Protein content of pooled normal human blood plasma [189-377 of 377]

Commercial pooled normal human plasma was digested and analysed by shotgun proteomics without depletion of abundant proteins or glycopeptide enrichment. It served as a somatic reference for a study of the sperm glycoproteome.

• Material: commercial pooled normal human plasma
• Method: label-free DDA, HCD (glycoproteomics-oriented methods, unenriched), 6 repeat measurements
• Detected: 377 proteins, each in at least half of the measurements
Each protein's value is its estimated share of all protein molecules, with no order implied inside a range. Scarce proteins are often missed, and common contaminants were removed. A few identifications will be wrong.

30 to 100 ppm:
C2 (Complement C2); C4B (Complement C4-B); CD14 (Monocyte differentiation antigen CD14); DDOST (Dolichyl-diphosphooligosaccharide--protein glycosyltransferase 48 kDa subunit); DENND5A (DENN domain containing 5A); FBLN1 (Fibulin-1); IGHV2-26 (Immunoglobulin heavy variable 2-26); J3QQQ9 (KOW domain-containing protein); LBP (Lipopolysaccharide-binding protein); MBL2 (Mannose-binding protein C); RAN (GTP-binding nuclear protein Ran); SAA1 (Serum amyloid A-1 protein); THNSL1 (Threonine synthase-like 1).

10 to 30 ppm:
A0A0G2JRQ6 (Ig-like domain-containing protein); AGPAT5 (1-acyl-sn-glycerol-3-phosphate acyltransferase epsilon); AP2A2 (AP-2 complex subunit alpha-2); APOC4 (Apolipoprotein C-IV); APRT (adenine phosphoribosyltransferase); ATRN (Attractin); BTD (Biotinidase); C10orf120 (Uncharacterized protein C10orf120); C1RL (Complement C1r subcomponent-like protein); CA1 (Carbonic anhydrase 1); CCDC180 (Coiled-coil domain containing 180); CCDC196 (Coiled-coil domain containing 196); CCDC27 (Coiled-coil domain-containing protein 27); CCS (Copper chaperone for superoxide dismutase); CCT7 (T-complex protein 1 subunit eta); CETP (Cholesteryl ester transfer protein); CFAP263 (Cilia- and flagella-associated protein 263); CFP (Properdin).
CHDH (Choline dehydrogenase, mitochondrial); COG5 (Conserved oligomeric Golgi complex subunit 5); CPT1B (Carnitine O-palmitoyltransferase 1, muscle isoform); CPTP (Ceramide-1-phosphate transfer protein); CRISP3 (Cysteine rich secretory protein 3); CRP (C-reactive protein); ECPAS (Proteasome adapter and scaffold protein ECM29); EFEMP1 (EGF containing fibulin extracellular matrix protein 1); F13A1 (Coagulation factor XIII A chain); F13B (Coagulation factor XIII B chain); FCN3 (Ficolin-3); FGL1 (Fibrinogen-like protein 1); H2AZ2 (Histone H2A.V); HARS1 (Histidine--tRNA ligase, cytoplasmic); HGFAC (Hepatocyte growth factor activator serine protease); HPRT1 (Hypoxanthine-guanine phosphoribosyltransferase); ICE1 (Little elongation complex subunit 1); IFT57 (Intraflagellar transport protein 57 homolog).
IGKV1-27 (Immunoglobulin kappa variable 1-27); IGLV1-36 (Immunoglobulin lambda variable 1-36); IGLV3-27 (Immunoglobulin lambda variable 3-27); MASP1 (Mannan-binding lectin serine protease 1); NME8 (Thioredoxin domain-containing protein 3); NUP133 (Nuclear pore complex protein Nup133); NUP153 (Nuclear pore complex protein Nup153); NUP214 (Nuclear pore complex protein Nup214); PLA1A (Phospholipase A1 member A); PPM1B (Protein phosphatase 1B); PRAG1 (Inactive tyrosine-protein kinase PRAG1); PROC (Vitamin K-dependent protein C); RGS22; RNPEP (Aminopeptidase B); S100A9 (Protein S100-A9); SELL (L-selectin); SERPINA10 (Serpin family A member 10); SHBG (Sex hormone-binding globulin).
STX12 (Syntaxin-12).

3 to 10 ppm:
AASS (Alpha-aminoadipic semialdehyde synthase, mitochondrial); ACAT2 (Acetyl-CoA acetyltransferase, cytosolic); ADIPOQ (Adiponectin); APMAP (Adipocyte plasma membrane-associated protein); ASPM (Abnormal spindle-like microcephaly-associated protein); B2M (Beta-2-microglobulin); BAG2 (BAG family molecular chaperone regulator 2); BCHE (Cholinesterase); CCDC146 (Coiled-coil domain-containing protein 146); CCDC187 (Coiled-coil domain containing 187); CCT8L2 (T-complex protein 1 subunit theta-like 2); CDH5 (Cadherin-5); CFAP157 (Cilia- and flagella-associated protein 157); CFHR5 (Complement factor H-related protein 5); DNAH1 (Dynein axonemal heavy chain 1); DNAH10 (Dynein axonemal heavy chain 10); DNAH7 (Dynein axonemal heavy chain 7); DNAH8 (Dynein axonemal heavy chain 8); DYNC1H1 (Cytoplasmic dynein 1 heavy chain 1); EEA1 (Early endosome antigen 1); EIF2B2 (Translation initiation factor eIF2B subunit beta); EPRS1 (Bifunctional glutamate/proline--tRNA ligase).
F11 (Coagulation factor XI); F5 (Coagulation factor V); F7 (Coagulation factor VII); FASN (Fatty acid synthase); FCN2 (Ficolin-2); FHAD1 (Forkhead associated phosphopeptide binding domain 1); GALE (UDP-glucose 4-epimerase); GGA1 (ADP-ribosylation factor-binding protein GGA1); GK (Glycerol kinase); GLMN (Glomulin); GP1BA; GPR179; IGHV1-24 (Immunoglobulin heavy variable 1-24); LDHB (L-lactate dehydrogenase); LETM1 (Mitochondrial proton/calcium exchanger protein); LIPI (Lipase member I); LPA (Apolipoprotein(a)); LYZ (Lysozyme C); MROH1 (Maestro heat like repeat family member 1); MST1 (Hepatocyte growth factor-like protein); NPTN (Neuroplastin); NUP37 (Nucleoporin Nup37).
PLTP (Phospholipid transfer protein); PRDX2 (Peroxiredoxin-2); PRSS12 (Neurotrypsin); PRSS55 (Serine protease 55); PSMC2 (26S proteasome regulatory subunit 7); PTGDS (Prostaglandin-H2 D-isomerase); PTGR2 (Prostaglandin reductase 2); QSOX1 (Sulfhydryl oxidase 1); S100A8 (Protein S100-A8); SPCS3 (Signal peptidase complex subunit 3); TEX50 (Testis-expressed protein 50); TPP2 (Tripeptidyl-peptidase 2); TSGA10 (Testis-specific gene 10 protein); TXN (Thioredoxin); TXNDC5 (Thioredoxin domain-containing protein 5); VRK3 (Serine/threonine-protein kinase VRK3); VWF (von Willebrand factor).

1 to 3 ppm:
ACACA (Acetyl-CoA carboxylase 1); AK9 (Adenylate kinase 9); ANKEF1 (Ankyrin repeat and EF-hand domain-containing protein 1); AP1B1 (AP-1 complex subunit beta-1); ARRDC5 (Arrestin domain-containing protein 5); CAB39 (Calcium-binding protein 39); CAMP (Cathelicidin antimicrobial peptide); CCDC168 (Leucine-rich repeat transmembrane protein CCDC168); CEP120 (Centrosomal protein of 120 kDa); CFAP54 (Cilia- and flagella-associated protein 54); CFAP57 (Cilia and flagella associated protein 57); CFHR4 (Complement factor H-related protein 4); COL18A1 (Collagen alpha-1(XVIII) chain); COPG2 (Coatomer subunit gamma-2); CPO (Carboxypeptidase O); CRTAC1 (Cartilage acidic protein 1); DNAH11; DNAH17 (Dynein axonemal heavy chain 17).
DNAH5 (Dynein axonemal heavy chain 5); DNAI4 (Dynein axonemal intermediate chain 4); EFCAB14 (EF-hand calcium binding domain 14); IGBP1 (Immunoglobulin-binding protein 1); KIF5B (Kinesin-1 heavy chain); LCP1 (Plastin-2); MARS1 (Methionine--tRNA ligase, cytoplasmic); MASP2 (Mannan-binding lectin serine protease 2); MTHFD1 (C-1-tetrahydrofolate synthase, cytoplasmic); NUP107 (Nuclear pore complex protein Nup107); NUP210L (Nuclear pore membrane glycoprotein 210-like); OFD1 (Centriole and centriolar satellite protein OFD1); OPTN (Optineurin); PCYOX1 (Prenylcysteine oxidase 1); PLA2G7 (Platelet-activating factor acetylhydrolase); PON3 (Serum paraoxonase/lactonase 3); PRG4 (Proteoglycan 4); SAMM50 (Sorting and assembly machinery component 50 homolog).
UBE2M (NEDD8-conjugating enzyme Ubc12); VASN (Vasorin); VPS13A (Intermembrane lipid transfer protein VPS13A).

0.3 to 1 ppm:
A0A1B0GU92 (Cathepsin D); ANPEP (Aminopeptidase N); DCAF1 (DDB1- and CUL4-associated factor 1); EHD1 (EH domain-containing protein 1); EIF3C (Eukaryotic translation initiation factor 3 subunit C); FCGBP (IgGFc-binding protein); HYDIN (Hydrocephalus-inducing protein homolog); IDE (Insulin-degrading enzyme); LRPPRC (Leucine-rich PPR motif-containing protein, mitochondrial); MINPP1 (Multiple inositol polyphosphate phosphatase 1); NGLY1 (Peptide-N(4)-(N-acetyl-beta-glucosaminyl)asparagine amidase); PEPD (Xaa-Pro dipeptidase); RIC8A (Chaperone Ric-8A); TKTL1 (Transketolase-like protein 1); TTN (Titin); VCAM1 (Vascular cell adhesion protein 1).

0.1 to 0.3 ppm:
CADM1 (Cell adhesion molecule 1); NLRX1 (NLR family member X1); PLCH1 (Phosphoinositide phospholipase C); STXBP2 (Syntaxin-binding protein 2); VCL (Vinculin).